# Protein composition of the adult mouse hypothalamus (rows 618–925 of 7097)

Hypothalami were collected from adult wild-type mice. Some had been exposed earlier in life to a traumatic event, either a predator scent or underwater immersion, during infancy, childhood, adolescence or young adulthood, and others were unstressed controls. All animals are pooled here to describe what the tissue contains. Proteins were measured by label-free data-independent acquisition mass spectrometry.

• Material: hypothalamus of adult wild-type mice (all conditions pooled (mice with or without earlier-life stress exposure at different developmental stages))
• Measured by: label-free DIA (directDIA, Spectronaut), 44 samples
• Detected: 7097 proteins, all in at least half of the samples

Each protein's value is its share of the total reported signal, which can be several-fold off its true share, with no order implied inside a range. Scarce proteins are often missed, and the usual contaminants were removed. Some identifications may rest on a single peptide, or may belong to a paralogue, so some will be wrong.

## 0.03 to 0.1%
Medium-chain acyl-CoA ligase ACSF2, mitochondrial (Acsf2); Alpha-centractin (Actr1a); Beta-centractin (Actr1b); Adenylate kinase 4, mitochondrial (Ak4); AP-3 complex subunit delta-1 (Ap3d1); ADP-ribosylation factor 5 (Arf5); Actin-related protein 2/3 complex subunit 2 (Arpc2); Cell adhesion molecule 1 (Cadm1); Phosphatidate cytidylyltransferase 2 (Cds2); UMP-CMP kinase (Cmpk1); COP9 signalosome complex subunit 2 (Cops2); Casein kinase II subunit alpha (Csnk2a1); Dolichyl-diphosphooligosaccharide--protein glycosyltransferase 48 kDa subunit (Ddost); Spliceosome RNA helicase Ddx39b (Ddx39b); DnaJ homolog subfamily A member 1 (Dnaja1); Erythrocyte membrane protein band 4.1 like 1 (Epb41l1); Peptidyl-prolyl cis-trans isomerase FKBP4 (Fkbp4); Guanine nucleotide-binding protein subunit alpha-13 (Gna13); Glycerol-3-phosphate dehydrogenase 1-like protein (Gpd1l).
Heterogeneous nuclear ribonucleoprotein M (Hnrnpm); Hypoxia up-regulated protein 1 (Hyou1); Inter-alpha-trypsin inhibitor heavy chain H3 (Itih3); Lamin-B2 (Lmnb2); Leukotriene A-4 hydrolase (Lta4h); Myelin expression factor 2 (Myef2); Gamma-soluble NSF attachment protein (Napg); NAD(P)H-hydrate epimerase (Naxe); Nucleolin (Ncl); NADH dehydrogenase [ubiquinone] 1 alpha subcomplex subunit 1 (Ndufa1); Acyl carrier protein, mitochondrial (Ndufab1); NADH dehydrogenase [ubiquinone] flavoprotein 2, mitochondrial (Ndufv2); Na(+)/H(+) exchange regulatory cofactor NHE-RF1 (Nherf1); Diphosphoinositol polyphosphate phosphohydrolase 1 (Nudt3); Dynamin-like GTPase OPA1, mitochondrial (Opa1); Parkinson disease protein 7 homolog (Park7); Programmed cell death protein 5 (Pdcd5); 6-phosphogluconate dehydrogenase, decarboxylating (Pgd); Inorganic pyrophosphatase (Ppa1).
Prostamide/prostaglandin F synthase (Prxl2b); 26S proteasome regulatory subunit 10B (Psmc6); 26S proteasome non-ATPase regulatory subunit 11 (Psmd11); Tyrosine-protein phosphatase non-receptor type 11 (Ptpn11); 2-iminobutanoate/2-iminopropanoate deaminase (Rida); Small ribosomal subunit protein uS5 (Rps2); Small ribosomal subunit protein eS4 (Rps4x); Lamina-associated polypeptide 2, isoforms beta/delta/epsilon/gamma (Tmpo); Protein tweety homolog 1 (Ttyh1); Ubiquitin-conjugating enzyme E2 L3 (Ube2l3); UTP--glucose-1-phosphate uridylyltransferase (Ugp2); Tyrosine--tRNA ligase (Yars1).

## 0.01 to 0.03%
Abl interactor 2 (Abi2); Active breakpoint cluster region-related protein (Abr); Medium-chain specific acyl-CoA dehydrogenase, mitochondrial (Acadm); Long-chain-fatty-acid--CoA ligase ACSBG1 (Acsbg1); Actin-related protein 3 (Actr3); Gamma-adducin (Add3); Alcohol dehydrogenase class-3 (Adh5); Adenosylhomocysteinase (Ahcy); Jouberin (Ahi1); Activator of 90 kDa heat shock protein ATPase homolog 1 (Ahsa1); A-kinase anchor protein 12 (Akap12).
AP-1 complex subunit mu-1 (Ap1m1); AP-3 complex subunit beta-2 (Ap3b2); AP-3 complex subunit mu-2 (Ap3m2); ADP-ribosylation factor 4 (Arf4); ADP-ribosylation factor GTPase-activating protein 1 (Arfgap1); Actin-related protein 2/3 complex subunit 1A (Arpc1a); Actin-related protein 2/3 complex subunit 3 (Arpc3); Atlastin-1 (Atl1); Sodium/potassium-transporting ATPase subunit beta-3 (Atp1b3); ATP synthase F(0) complex subunit e, mitochondrial (Atp5me); V-type proton ATPase subunit G 1 (Atp6v1g1).
V-type proton ATPase subunit G 2 (Atp6v1g2); BAR/IMD domain-containing adapter protein 2 (Baiap2); Breast carcinoma-amplified sequence 1 homolog (Bcas1); Branched-chain-amino-acid aminotransferase, cytosolic (Bcat1); Bleomycin hydrolase (Blmh); Biliverdin reductase A (Blvra); Serine hydrolase BPHL (Bphl); 3'(2'),5'-bisphosphate nucleotidase 1 (Bpnt1); Protein bassoon (Bsn); Voltage-dependent calcium channel subunit alpha-2/delta-2 (Cacna2d2); Calbindin (Calb1).
Calcium/calmodulin-dependent protein kinase type II subunit delta (Camk2d); Adenylyl cyclase-associated protein 2 (Cap2); Caskin-1 (Caskin1); Hsp90 co-chaperone Cdc37 (Cdc37); Cadherin-2 (Cdh2); Cofilin-2 (Cfl2); Charged multivesicular body protein 4b (Chmp4b); Creatine kinase M-type (Ckm); CAP-Gly domain-containing linker protein 2 (Clip2); N-acylneuraminate cytidylyltransferase (Cmas); Contactin-associated protein 1 (Cntnap1).
COP9 signalosome complex subunit 4 (Cops4); COP9 signalosome complex subunit 5 (Cops5); Coronin-1A (Coro1a); Coronin-2B (Coro2b); Carboxypeptidase E (Cpe); Catenin alpha-2 (Ctnna2); Cullin-3 (Cul3); Cytochrome b5 type B (Cyb5b); NADH-cytochrome b5 reductase 3 (Cyb5r3); Cytoplasmic FMR1-interacting protein 1 (Cyfip1); Aspartate--tRNA ligase, cytoplasmic (Dars1).
Dynactin subunit 1 (Dctn1); Aromatic-L-amino-acid decarboxylase (Ddc); ATP-dependent RNA helicase DDX1 (Ddx1); Probable ATP-dependent RNA helicase DDX5 (Ddx5); Probable ATP-dependent RNA helicase DDX6 (Ddx6); Disks large homolog 2 (Dlg2); Dematin (Dmtn); DmX-like protein 2 (Dmxl2); Dynamin-2 (Dnm2); Inactive dipeptidyl peptidase 10 (Dpp10); D-aminoacyl-tRNA deacylase 1 (Dtd1).
Cytoplasmic dynein 1 light intermediate chain 1 (Dync1li1); Dynein light chain roadblock-type 1 (Dynlrb1); Enoyl-CoA delta isomerase 1, mitochondrial (Eci1); Elongation factor 1-beta (Eef1b); Elongation factor 1-delta (Eef1d); Eukaryotic translation initiation factor 2 subunit 1 (Eif2s1); Endonuclease domain-containing 1 protein (Endod1); Erlin-2 (Erlin2); Electron transfer flavoprotein-ubiquinone oxidoreductase, mitochondrial (Etfdh); Protein FAM162A (Fam162a); Mitochondrial fission 1 protein (Fis1).
Flotillin-1 (Flot1); Gamma-aminobutyric acid receptor-associated protein-like 2 (Gabarapl2); Cyclin-G-associated kinase (Gak); Glycine--tRNA ligase (Gars1); Glutamine amidotransferase-like class 1 domain-containing protein 3, mitochondrial (Gatd3); Glycolipid transfer protein (Gltp); Glia maturation factor beta (Gmfb); GMP synthase [glutamine-hydrolyzing] (Gmps); Guanine nucleotide-binding protein subunit alpha-11 (Gna11); Guanine nucleotide-binding protein G(I)/G(S)/G(O) subunit gamma-2 (Gng2); Gephyrin (Gphn).
G protein-regulated inducer of neurite outgrowth 1 (Gprin1); Glutamate receptor 2 (Gria2); Glutathione S-transferase A4 (Gsta4); Glutathione S-transferase omega-1 (Gsto1); Huntingtin-associated protein 1 (Hap1); Histidine--tRNA ligase, cytoplasmic (Hars1); Hepatic and glial cell adhesion molecule (Hepacam); High mobility group protein B1 (Hmgb1); Heterogeneous nuclear ribonucleoproteins C1/C2 (Hnrnpc); Heterogeneous nuclear ribonucleoprotein U-like protein 2 (Hnrnpul2); Heterochromatin protein 1-binding protein 3 (Hp1bp3).
Isoleucine--tRNA ligase, mitochondrial (Iars2); Inositol polyphosphate 1-phosphatase (Inpp1); Far upstream element-binding protein 2 (Khsrp); Kinesin-like protein KIF2A (Kif2a); Kinesin heavy chain isoform 5A (Kif5a); Galectin-related protein (Lgalsl); Lamin-B1 (Lmnb1); Lon protease homolog, mitochondrial (Lonp1); Leucine-rich PPR motif-containing protein, mitochondrial (Lrpprc); U6 snRNA-associated Sm-like protein LSm2 (Lsm2); U6 snRNA-associated Sm-like protein LSm3 (Lsm3).
Latexin (Lxn); Microtubule-associated protein 1 light chain 3 beta (Map1lc3b); non-specific serine/threonine protein kinase (Map4k4); Mitogen-activated protein kinase 3 (Mapk3); Large ribosomal subunit protein bL12m (Mrpl12); Mitochondrial carrier homolog 2 (Mtch2); Cytochrome c oxidase subunit 2 (Mtco2); C-1-tetrahydrofolate synthase, cytoplasmic (Mthfd1); Myosin-10 (Myh10); Myosin regulatory light chain 12B (Myl12b); Nucleosome assembly protein 1-like 1 (Nap1l1).
Protein NDRG1 (Ndrg1); Protein NDRG4 (Ndrg4); NADH dehydrogenase [ubiquinone] 1 beta subcomplex subunit 4 (Ndufb4); NADH dehydrogenase [ubiquinone] iron-sulfur protein 6, mitochondrial (Ndufs6); Nucleoside diphosphate kinase B (Nme2); Neuroplastin (Nptn); 5'(3')-deoxyribonucleotidase, cytosolic type (Nt5c); Nuclear migration protein nudC (Nudc); Ornithine aminotransferase, mitochondrial (Oat); Optic atrophy 3 protein homolog (Opa3); Phosphofurin acidic cluster sorting protein 1 (Pacs1).
Protein kinase C and casein kinase substrate in neurons protein 2 (Pacsin2); Bifunctional phosphoribosylaminoimidazole carboxylase/phosphoribosylaminoimidazole succinocarboxamide synthetase (Paics); Serine/threonine-protein kinase PAK 3 (Pak3); Protein PALS2 (Pals2); Peptidyl-glycine alpha-amidating monooxygenase (Pam); Poly(rC)-binding protein 1 (Pcbp1); Poly(rC)-binding protein 2 (Pcbp2); Protein piccolo (Pclo); cGMP-dependent 3',5'-cyclic phosphodiesterase (Pde2a); Prefoldin subunit 1 (Pfdn1); Prefoldin subunit 5 (Pfdn5).
Prefoldin subunit 6 (Pfdn6); 6-phosphogluconolactonase (Pgls); Glycerol-3-phosphate phosphatase (Pgp); Phosphatidylinositol 4-kinase alpha (Pi4ka); 1-phosphatidylinositol 4,5-bisphosphate phosphodiesterase beta-1 (Plcb1); Plectin (Plec); Pyridoxal phosphate homeostasis protein (Plpbp); Purine nucleoside phosphorylase (Pnp); NADPH--cytochrome P450 reductase (Por); Inorganic pyrophosphatase 2, mitochondrial (Ppa2); Protein phosphatase methylesterase 1 (Ppme1).
Serine/threonine-protein phosphatase PP1-alpha catalytic subunit (Ppp1ca); Serine/threonine-protein phosphatase PP1-gamma catalytic subunit (Ppp1cc); Protein phosphatase 1 regulatory subunit 7 (Ppp1r7); Peroxiredoxin-1 (Prdx1); Prolyl endopeptidase-like (Prepl); cAMP-dependent protein kinase type I-alpha regulatory subunit (Prkar1a); Protein kinase C beta type (Prkcb); Protein kinase C epsilon type (Prkce); Protein arginine N-methyltransferase 1 (Prmt1); Ribose-phosphate pyrophosphokinase 1 (Prps1); Phosphoserine aminotransferase (Psat1).
PC4 and SFRS1-interacting protein (Psip1); Proteasome subunit alpha type-3 (Psma3); Proteasome subunit alpha type-4 (Psma4); Proteasome subunit alpha type-7 (Psma7); Proteasome subunit beta type-1 (Psmb1); Proteasome subunit beta type-6 (Psmb6); 26S proteasome regulatory subunit 7 (Psmc2); 26S proteasome regulatory subunit 6A (Psmc3); 26S proteasome non-ATPase regulatory subunit 12 (Psmd12); 26S proteasome non-ATPase regulatory subunit 4 (Psmd4); 26S proteasome non-ATPase regulatory subunit 6 (Psmd6).
Receptor-type tyrosine-protein phosphatase-like N (Ptprn); Transcriptional activator protein Pur-alpha (Pura); Ras-related protein Rab-11A (Rab11a); Ras-related protein Rab-18 (Rab18); Ras-related protein Rab-21 (Rab21); Ras-related protein Rab-3B (Rab3b); Ras-related protein Rab-5B (Rab5b); Ras-related protein Rab-5C (Rab5c); Ras-related protein Rab-6A (Rab6a); Ras-related protein Rab-6B (Rab6b); Ras-related protein Rab-9B (Rab9b).
Rap1 GTPase-GDP dissociation stimulator 1 (Rap1gds1); Transforming protein RhoA (Rhoa); Regulator of microtubule dynamics protein 3 (Rmdn3); Ribonuclease inhibitor (Rnh1); Large ribosomal subunit protein uL5 (Rpl11); Large ribosomal subunit protein eL14 (Rpl14); Large ribosomal subunit protein uL22 (Rpl17); Large ribosomal subunit protein eL22 (Rpl22); Large ribosomal subunit protein uL24 (Rpl26); Large ribosomal subunit protein eL34 (Rpl34); Large ribosomal subunit protein uL29 (Rpl35).
Large ribosomal subunit protein eL38 (Rpl38); Large ribosomal subunit protein uL18 (Rpl5); Dolichyl-diphosphooligosaccharide--protein glycosyltransferase subunit 1 (Rpn1); Small ribosomal subunit protein uS8 (Rps15a); Small ribosomal subunit protein uS13 (Rps18); Small ribosomal subunit protein eS19 (Rps19); Small ribosomal subunit protein eS1 (Rps3a); Small ribosomal subunit protein eS8 (Rps8); Small ribosomal subunit protein uS4 (Rps9); Protein S100 (S100a1); Phosphatidylinositol-3-phosphatase SAC1 (Sacm1l).
Sorting and assembly machinery component 50 homolog (Samm50); small monomeric GTPase (Sar1a); Serine--tRNA ligase, cytoplasmic (Sars1); Secretory carrier-associated membrane protein (Scamp3); Secretory carrier-associated membrane protein 4 (Scamp4); Succinate dehydrogenase [ubiquinone] cytochrome b small subunit, mitochondrial (Sdhd); Septin-2 (Septin2); Septin-4 (Septin4); Septin-9 (Septin9); Sideroflexin-5 (Sfxn5); Small glutamine-rich tetratricopeptide repeat-containing protein alpha (Sgta).
Solute carrier family 12 member 6 (Slc12a6); Monocarboxylate transporter 1 (Slc16a1); Band 3 anion transport protein (Slc4a1); Sodium- and chloride-dependent GABA transporter 1 (Slc6a1); Sodium/calcium exchanger 2 (Slc8a2); Sorting nexin-1 (Snx1); Superoxide dismutase [Cu-Zn] (Sod1); Spectrin beta chain (Sptbn2); SRC kinase signaling inhibitor 1 (Srcin1); Serine/arginine-rich splicing factor 1 (Srsf1); Lupus La protein homolog (Ssb).
Syntaxin-12 (Stx12); Syntaxin-1A (Stx1a); Syntaxin-7 (Stx7); Synaptic vesicle glycoprotein 2B (Sv2b); Ras/Rap GTPase-activating protein SynGAP (Syngap1); TAR DNA-binding protein 43 (Tardbp); Transcription factor A, mitochondrial (Tfam); Thimet oligopeptidase (Thop1); Transmembrane emp24 domain-containing protein 10 (Tmed10); Mitochondrial import receptor subunit TOM34 (Tomm34); Mitochondrial import receptor subunit TOM40 homolog (Tomm40).
Tripartite motif-containing protein 2 (Trim2); Transcription intermediary factor 1-beta (Trim28); Translin (Tsn); Tetraspanin-2 (Tspan2); Thiosulfate sulfurtransferase (Tst); Tubulin beta-1 chain (Tubb1); Thioredoxin reductase 1, cytoplasmic (Txnrd1); NEDD8-conjugating enzyme Ubc12 (Ube2m); Cytochrome b-c1 complex subunit Rieske, mitochondrial (Uqcrfs1); Ubiquitin carboxyl-terminal hydrolase 14 (Usp14); Vacuolar protein sorting-associated protein 26B (Vps26b).
Vacuolar protein sorting-associated protein 29 (Vps29); Tryptophan--tRNA ligase, cytoplasmic (Wars1); WD repeat-containing protein 7 (Wdr7); Exportin-1 (Xpo1); 14-3-3 protein gamma (Ywhag).